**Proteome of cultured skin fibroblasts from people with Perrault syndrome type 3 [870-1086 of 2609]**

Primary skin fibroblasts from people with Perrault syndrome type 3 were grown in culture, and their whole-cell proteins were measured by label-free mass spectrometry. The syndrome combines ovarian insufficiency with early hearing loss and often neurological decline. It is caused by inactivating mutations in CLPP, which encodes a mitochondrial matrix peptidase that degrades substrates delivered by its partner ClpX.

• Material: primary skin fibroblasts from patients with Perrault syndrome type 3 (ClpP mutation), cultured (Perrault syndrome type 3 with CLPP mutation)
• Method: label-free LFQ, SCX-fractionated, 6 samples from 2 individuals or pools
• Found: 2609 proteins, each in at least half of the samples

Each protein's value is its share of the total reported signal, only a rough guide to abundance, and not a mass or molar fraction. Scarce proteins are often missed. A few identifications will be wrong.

| rank | gene | protein | abundance (ppm) | detected in |
| --- | --- | --- | --- | --- |
| 870 | ALDH7A1 | Alpha-aminoadipic semialdehyde dehydrogenase | 160 | 6/6 |
| 871 | UBE2M | NEDD8-conjugating enzyme Ubc12 | 160 | 6/6 |
| 872 | ABCD3 | ATP-binding cassette sub-family D member 3 | 160 | 6/6 |
| 873 | NR3C1 | Glucocorticoid receptor | 160 | 6/6 |
| 874 | NUP107 | Nuclear pore complex protein Nup107 | 160 | 6/6 |
| 875 | PLXNA1 | Plexin-A1 | 160 | 6/6 |
| 876 | SH3GLB1 | Endophilin-B1 | 160 | 6/6 |
| 877 | SCFD1 | Sec1 family domain-containing protein 1 | 160 | 6/6 |
| 878 | PDGFRB | Platelet-derived growth factor receptor beta | 160 | 6/6 |
| 879 | EML4 | Echinoderm microtubule-associated protein-like 4 | 160 | 6/6 |
| 880 | BZW2 | eIF5-mimic protein 1 | 160 | 6/6 |
| 881 | PTPN11 | Tyrosine-protein phosphatase non-receptor type 11 | 160 | 6/6 |
| 882 | CMPK1 | UMP-CMP kinase | 160 | 6/6 |
| 883 | WDFY1 | WD repeat and FYVE domain-containing protein 1 | 160 | 6/6 |
| 884 | FAF2 | FAS-associated factor 2 | 160 | 6/6 |
| 885 | PLOD3 | Multifunctional procollagen lysine hydroxylase and glycosyltransferase LH3 | 160 | 6/6 |
| 886 | CYP1B1 | Cytochrome P450 1B1 | 160 | 6/6 |
| 887 | ITGA1 | Integrin alpha-1 | 160 | 6/6 |
| 888 | DPM1 | Dolichol-phosphate mannosyltransferase subunit 1 | 160 | 6/6 |
| 889 | TJP1 | Tight junction protein 1 | 160 | 6/6 |
| 890 | CAP2 | Adenylyl cyclase-associated protein 2 | 160 | 6/6 |
| 891 | SLC25A12 | Electrogenic aspartate/glutamate antiporter SLC25A12, mitochondrial | 150 | 6/6 |
| 892 | HNRNPA3 | Heterogeneous nuclear ribonucleoprotein A3 | 150 | 6/6 |
| 893 | EEA1 | Early endosome antigen 1 | 150 | 6/6 |
| 894 | NCKAP1 | Nck-associated protein 1 | 150 | 6/6 |
| 895 | AP1M1 | AP-1 complex subunit mu-1 | 150 | 6/6 |
| 896 | SELENBP1 | Methanethiol oxidase | 150 | 6/6 |
| 897 | SH3PXD2B | SH3 and PX domain-containing protein 2B | 150 | 6/6 |
| 898 | NASP | Nuclear autoantigenic sperm protein | 150 | 6/6 |
| 899 | ZC3HAV1 | Zinc finger CCCH-type antiviral protein 1 | 150 | 6/6 |
| 900 | CARM1 | Histone-arginine methyltransferase CARM1 | 150 | 6/6 |
| 901 | ERO1A | ERO1-like protein alpha | 150 | 6/6 |
| 902 | G3BP2 | Ras GTPase-activating protein-binding protein 2 | 150 | 6/6 |
| 903 | STAT6 | Signal transducer and activator of transcription 6 | 150 | 6/6 |
| 904 | CLINT1 | Clathrin interactor 1 | 150 | 6/6 |
| 905 | ATP2B1 | Plasma membrane calcium-transporting ATPase 1 | 150 | 6/6 |
| 906 | RRAGA | Ras-related GTP-binding protein A | 150 | 6/6 |
| 907 | RAB5A | Ras-related protein Rab-5A | 150 | 6/6 |
| 908 | MAP1S | Microtubule-associated protein 1S | 150 | 6/6 |
| 909 | ANP32B | Acidic leucine-rich nuclear phosphoprotein 32 family member B | 150 | 6/6 |
| 910 | GALK1 | Galactokinase | 150 | 6/6 |
| 911 | PREP | Prolyl endopeptidase | 150 | 6/6 |
| 912 | PBXIP1 | Pre-B-cell leukemia transcription factor-interacting protein 1 | 150 | 6/6 |
| 913 | CNDP2 | Cytosolic non-specific dipeptidase | 150 | 6/6 |
| 914 | SLC12A4 | Solute carrier family 12 member 4 | 150 | 6/6 |
| 915 | FUBP3 | Far upstream element-binding protein 3 | 150 | 6/6 |
| 916 | GMPPA | Mannose-1-phosphate guanylyltransferase regulatory subunit alpha | 150 | 6/6 |
| 917 | NUDCD1 | NudC domain-containing protein 1 | 150 | 6/6 |
| 918 | BTF3 | Transcription factor BTF3 | 150 | 6/6 |
| 919 | UBQLN1 | Ubiquilin-1 | 150 | 5/6 |
| 920 | NEK9 | Serine/threonine-protein kinase Nek9 | 150 | 6/6 |
| 921 | RPL23 | Large ribosomal subunit protein uL14 | 150 | 5/6 |
| 922 | DNPH1 | 5-hydroxymethyl-dUMP N-hydrolase | 150 | 5/6 |
| 923 | ILF3 | Interleukin enhancer-binding factor 3 | 150 | 6/6 |
| 924 | GBF1 | Golgi-specific brefeldin A-resistance guanine nucleotide exchange factor 1 | 150 | 6/6 |
| 925 | L3HYPDH | Trans-3-hydroxy-L-proline dehydratase | 150 | 6/6 |
| 926 | CERCAM | Inactive glycosyltransferase 25 family member 3 | 150 | 6/6 |
| 927 | PLAA | Phospholipase A-2-activating protein | 150 | 6/6 |
| 928 | ADAM10 | Disintegrin and metalloproteinase domain-containing protein 10 | 150 | 6/6 |
| 929 | LAMC1 | Laminin subunit gamma-1 | 150 | 6/6 |
| 930 | EGFR | Epidermal growth factor receptor | 150 | 6/6 |
| 931 | SNX5 | Sorting nexin-5 | 150 | 6/6 |
| 932 | ADPRS | ADP-ribosylhydrolase ARH3 | 140 | 6/6 |
| 933 | CHID1 | Chitinase domain-containing protein 1 | 140 | 6/6 |
| 934 | IKBIP | Inhibitor of nuclear factor kappa-B kinase-interacting protein | 140 | 6/6 |
| 935 | HIBCH | 3-hydroxyisobutyryl-CoA hydrolase, mitochondrial | 140 | 6/6 |
| 936 | RAB3B | Ras-related protein Rab-3B | 140 | 6/6 |
| 937 | SAE1 | SUMO-activating enzyme subunit 1 | 140 | 6/6 |
| 938 | GPX7 | Glutathione peroxidase 7 | 140 | 6/6 |
| 939 | PSMA2 | Proteasome subunit alpha type-2 | 140 | 6/6 |
| 940 | MAP4K4 | Mitogen-activated protein kinase kinase kinase kinase 4 | 140 | 6/6 |
| 941 | GPX8 | Probable glutathione peroxidase 8 | 140 | 5/6 |
| 942 | STIM1 | Stromal interaction molecule 1 | 140 | 6/6 |
| 943 | HECTD1 | E3 ubiquitin-protein ligase HECTD1 | 140 | 6/6 |
| 944 | SEC11A | Signal peptidase complex catalytic subunit SEC11A | 140 | 6/6 |
| 945 | TRAP1 | Heat shock protein 75 kDa, mitochondrial | 140 | 6/6 |
| 946 | RP2 | Protein XRP2 | 140 | 5/6 |
| 947 | HEXB | Beta-hexosaminidase subunit beta | 140 | 6/6 |
| 948 | GFPT2 | Glutamine--fructose-6-phosphate aminotransferase [isomerizing] 2 | 140 | 6/6 |
| 949 | EIF2B4 | Translation initiation factor eIF2B subunit delta | 140 | 6/6 |
| 950 | SPTLC1 | Serine palmitoyltransferase 1 | 140 | 6/6 |
| 951 | TBCB | Tubulin-folding cofactor B | 140 | 6/6 |
| 952 | PI4KB | Phosphatidylinositol 4-kinase beta | 140 | 6/6 |
| 953 | PURA | Transcriptional activator protein Pur-alpha | 140 | 6/6 |
| 954 | CROCC | Rootletin | 140 | 6/6 |
| 955 | TMX1 | Thioredoxin-related transmembrane protein 1 | 140 | 6/6 |
| 956 | EHD4 | EH domain-containing protein 4 | 140 | 6/6 |
| 957 | DNAJA2 | DnaJ homolog subfamily A member 2 | 140 | 6/6 |
| 958 | EMC1 | ER membrane protein complex subunit 1 | 140 | 6/6 |
| 959 | GPD2 | Glycerol-3-phosphate dehydrogenase, mitochondrial | 140 | 6/6 |
| 960 | MYO1D | Unconventional myosin-Id | 140 | 6/6 |
| 961 | DHRS7 | Dehydrogenase/reductase SDR family member 7 | 140 | 6/6 |
| 962 | PARP1 | Poly [ADP-ribose] polymerase 1 | 140 | 6/6 |
| 963 | FUS | RNA-binding protein FUS | 140 | 6/6 |
| 964 | ACAA1 | 3-ketoacyl-CoA thiolase, peroxisomal | 140 | 6/6 |
| 965 | TGOLN2 | Trans-Golgi network integral membrane protein 2 | 140 | 6/6 |
| 966 | GOLGA3 | Golgin subfamily A member 3 | 130 | 6/6 |
| 967 | NDUFS2 | NADH dehydrogenase [ubiquinone] iron-sulfur protein 2, mitochondrial | 130 | 6/6 |
| 968 | FLII | Protein flightless-1 homolog | 130 | 6/6 |
| 969 | EIF4G2 | Eukaryotic translation initiation factor 4 gamma 2 | 130 | 6/6 |
| 970 | IVD | Isovaleryl-CoA dehydrogenase, mitochondrial | 130 | 5/6 |
| 971 | LPP | Lipoma-preferred partner | 130 | 6/6 |
| 972 | ELAVL1 | ELAV-like protein 1 | 130 | 6/6 |
| 973 | SCARB2 | Lysosome membrane protein 2 | 130 | 6/6 |
| 974 | PSME1 | Proteasome activator complex subunit 1 | 130 | 6/6 |
| 975 | LRPAP1 | Alpha-2-macroglobulin receptor-associated protein | 130 | 6/6 |
| 976 | DNAJB11 | DnaJ homolog subfamily B member 11 | 130 | 6/6 |
| 977 | SCAMP2 | Secretory carrier-associated membrane protein 2 | 130 | 6/6 |
| 978 | PSMB5 | Proteasome subunit beta type-5 | 130 | 6/6 |
| 979 | ACOT9 | Acyl-coenzyme A thioesterase 9, mitochondrial | 130 | 6/6 |
| 980 | HLA-A | HLA class I histocompatibility antigen, A alpha chain | 130 | 5/6 |
| 981 | RPA1 | Replication protein A 70 kDa DNA-binding subunit | 130 | 6/6 |
| 982 | TPM4 | Tropomyosin alpha-4 chain | 130 | 6/6 |
| 983 | SDHA | Succinate dehydrogenase [ubiquinone] flavoprotein subunit, mitochondrial | 130 | 6/6 |
| 984 | MLEC | Malectin | 130 | 6/6 |
| 985 | SARS1 | Serine--tRNA ligase, cytoplasmic | 130 | 6/6 |
| 986 | SSB | Lupus La protein | 130 | 6/6 |
| 987 | GDI1 | Rab GDP dissociation inhibitor alpha | 130 | 6/6 |
| 988 | DNM1L | Dynamin-1-like protein | 130 | 6/6 |
| 989 | FHL2 | Four and a half LIM domains protein 2 | 130 | 6/6 |
| 990 | MYO1E | Unconventional myosin-Ie | 130 | 6/6 |
| 991 | DHRS4 | Dehydrogenase/reductase SDR family member 4 | 130 | 6/6 |
| 992 | CKB | Creatine kinase B-type | 130 | 6/6 |
| 993 | SLC16A1 | Monocarboxylate transporter 1 | 130 | 6/6 |
| 994 | MAP3K20 | Mitogen-activated protein kinase kinase kinase 20 | 130 | 6/6 |
| 995 | GNAS | Guanine nucleotide-binding protein G(s) subunit alpha isoforms short | 130 | 6/6 |
| 996 | OSBP | Oxysterol-binding protein 1 | 130 | 6/6 |
| 997 | EHBP1 | EH domain-binding protein 1 | 130 | 6/6 |
| 998 | PSMC2 | 26S proteasome regulatory subunit 7 | 130 | 6/6 |
| 999 | DYNC1LI2 | Cytoplasmic dynein 1 light intermediate chain 2 | 130 | 6/6 |
| 1000 | MON2 | Protein MON2 homolog | 130 | 6/6 |
| 1001 | RPS27 | Small ribosomal subunit protein eS27 | 130 | 6/6 |
| 1002 | SEPTIN10 | Septin-10 | 130 | 5/6 |
| 1003 | ATXN2L | Ataxin-2-like protein | 130 | 6/6 |
| 1004 | SCYL1 | N-terminal kinase-like protein | 130 | 6/6 |
| 1005 | NUDC | Nuclear migration protein nudC | 130 | 6/6 |
| 1006 | SH3BGRL | Adapter SH3BGRL | 130 | 6/6 |
| 1007 | LAMTOR1 | Ragulator complex protein LAMTOR1 | 130 | 6/6 |
| 1008 | GBA1 | Lysosomal acid glucosylceramidase | 130 | 6/6 |
| 1009 | FKBP15 | FK506-binding protein 15 | 130 | 6/6 |
| 1010 | SKIC8 | Superkiller complex protein 8 | 130 | 6/6 |
| 1011 | PPP1R18 | Phostensin | 130 | 6/6 |
| 1012 | PUF60 | Poly(U)-binding-splicing factor PUF60 | 130 | 6/6 |
| 1013 | ADGRE5 | Adhesion G protein-coupled receptor E5 | 130 | 5/6 |
| 1014 | CPT2 | Carnitine O-palmitoyltransferase 2, mitochondrial | 120 | 6/6 |
| 1015 | DDX3X | ATP-dependent RNA helicase DDX3X | 120 | 6/6 |
| 1016 | GET3 | ATPase GET3 | 120 | 6/6 |
| 1017 | SGCB | Beta-sarcoglycan | 120 | 6/6 |
| 1018 | PKN2 | Serine/threonine-protein kinase N2 | 120 | 6/6 |
| 1019 | PABPN1 | Polyadenylate-binding protein 2 | 120 | 6/6 |
| 1020 | MAT2B | Methionine adenosyltransferase 2 subunit beta | 120 | 6/6 |
| 1021 | PRPS1 | Ribose-phosphate pyrophosphokinase 1 | 120 | 6/6 |
| 1022 | GRB2 | Growth factor receptor-bound protein 2 | 120 | 6/6 |
| 1023 | GOLIM4 | Golgi integral membrane protein 4 | 120 | 6/6 |
| 1024 | PSMA3 | Proteasome subunit alpha type-3 | 120 | 6/6 |
| 1025 | FAM177A1 | Protein FAM177A1 | 120 | 4/6 |
| 1026 | GOLGA5 | Golgin subfamily A member 5 | 120 | 6/6 |
| 1027 | TARDBP | TAR DNA-binding protein 43 | 120 | 6/6 |
| 1028 | CLIP1 | CAP-Gly domain-containing linker protein 1 | 120 | 6/6 |
| 1029 | DOCK5 | Dedicator of cytokinesis protein 5 | 120 | 6/6 |
| 1030 | NOTCH2 | Neurogenic locus notch homolog protein 2 | 120 | 6/6 |
| 1031 | POGLUT3 | Protein O-glucosyltransferase 3 | 120 | 5/6 |
| 1032 | ARFGAP1 | ADP-ribosylation factor GTPase-activating protein 1 | 120 | 6/6 |
| 1033 | SRSF5 | Serine/arginine-rich splicing factor 5 | 120 | 5/6 |
| 1034 | NPLOC4 | Nuclear protein localization protein 4 homolog | 120 | 6/6 |
| 1035 | BIN1 | Myc box-dependent-interacting protein 1 | 120 | 6/6 |
| 1036 | PPP6R3 | Serine/threonine-protein phosphatase 6 regulatory subunit 3 | 120 | 6/6 |
| 1037 | CEP97 | Centrosomal protein of 97 kDa | 120 | 6/6 |
| 1038 | COMT | Catechol O-methyltransferase | 120 | 6/6 |
| 1039 | GGH | Gamma-glutamyl hydrolase | 120 | 6/6 |
| 1040 | FBLN1 | Fibulin-1 | 120 | 5/6 |
| 1041 | GNL1 | Guanine nucleotide-binding protein-like 1 | 120 | 6/6 |
| 1042 | KLC1 | Kinesin light chain 1 | 120 | 6/6 |
| 1043 | CDC42BPB | Serine/threonine-protein kinase MRCK beta | 120 | 6/6 |
| 1044 | LNPEP | Leucyl-cystinyl aminopeptidase | 120 | 6/6 |
| 1045 | CUL3 | Cullin-3 | 120 | 6/6 |
| 1046 | RTN3 | Reticulon-3 | 120 | 6/6 |
| 1047 | DHX9 | ATP-dependent RNA helicase A | 120 | 6/6 |
| 1048 | RAB5B | Ras-related protein Rab-5B | 120 | 6/6 |
| 1049 | SETD7 | Histone-lysine N-methyltransferase SETD7 | 120 | 6/6 |
| 1050 | TUBA4A | Tubulin alpha-4A chain | 120 | 6/6 |
| 1051 | STT3B | Dolichyl-diphosphooligosaccharide--protein glycosyltransferase subunit STT3B | 120 | 6/6 |
| 1052 | ANKFY1 | Rabankyrin-5 | 120 | 6/6 |
| 1053 | UBQLN2 | Ubiquilin-2 | 120 | 6/6 |
| 1054 | IPO9 | Importin-9 | 120 | 6/6 |
| 1055 | RPL38 | Large ribosomal subunit protein eL38 | 120 | 6/6 |
| 1056 | NEU1 | Sialidase-1 | 120 | 5/6 |
| 1057 | JPT1 | Jupiter microtubule associated homolog 1 | 120 | 6/6 |
| 1058 | MICAL1 | [F-actin]-monooxygenase MICAL1 | 120 | 6/6 |
| 1059 | ILVBL | 2-hydroxyacyl-CoA lyase 2 | 120 | 6/6 |
| 1060 | LEMD3 | Inner nuclear membrane protein Man1 | 120 | 6/6 |
| 1061 | PTPN14 | Tyrosine-protein phosphatase non-receptor type 14 | 120 | 6/6 |
| 1062 | GMPS | GMP synthase [glutamine-hydrolyzing] | 120 | 6/6 |
| 1063 | ANP32E | Acidic leucine-rich nuclear phosphoprotein 32 family member E | 120 | 6/6 |
| 1064 | CPSF7 | Cleavage and polyadenylation specificity factor subunit 7 | 120 | 5/6 |
| 1065 | EXOC2 | Exocyst complex component 2 | 120 | 6/6 |
| 1066 | RANBP3 | Ran-binding protein 3 | 120 | 6/6 |
| 1067 | ATG3 | Ubiquitin-like-conjugating enzyme ATG3 | 120 | 4/6 |
| 1068 | CDC37 | Hsp90 co-chaperone Cdc37 | 120 | 6/6 |
| 1069 | EMC7 | Endoplasmic reticulum membrane protein complex subunit 7 | 120 | 5/6 |
| 1070 | ANP32A | Acidic leucine-rich nuclear phosphoprotein 32 family member A | 120 | 6/6 |
| 1071 | GSPT1 | Eukaryotic peptide chain release factor GTP-binding subunit ERF3A | 120 | 6/6 |
| 1072 | EHBP1L1 | EH domain-binding protein 1-like protein 1 | 120 | 6/6 |
| 1073 | HBS1L | HBS1-like protein | 120 | 6/6 |
| 1074 | PDCD4 | Programmed cell death protein 4 | 120 | 6/6 |
| 1075 | SNX17 | Sorting nexin-17 | 110 | 6/6 |
| 1076 | EXOC4 | Exocyst complex component 4 | 110 | 6/6 |
| 1077 | PSMD5 | 26S proteasome non-ATPase regulatory subunit 5 | 110 | 6/6 |
| 1078 | DOCK7 | Dedicator of cytokinesis protein 7 | 110 | 6/6 |
| 1079 | SNX27 | Sorting nexin-27 | 110 | 6/6 |
| 1080 | TCIRG1 | V-type proton ATPase 116 kDa subunit a 3 | 110 | 6/6 |
| 1081 | PGM2 | Phosphopentomutase | 110 | 6/6 |
| 1082 | FARP1 | FERM, ARHGEF and pleckstrin domain-containing protein 1 | 110 | 6/6 |
| 1083 | AP3D1 | AP-3 complex subunit delta-1 | 110 | 6/6 |
| 1084 | EIF2AK2 | Interferon-induced, double-stranded RNA-activated protein kinase | 110 | 6/6 |
| 1085 | RANBP1 | Ran-specific GTPase-activating protein | 110 | 6/6 |
| 1086 | SNX6 | Sorting nexin-6 | 110 | 6/6 |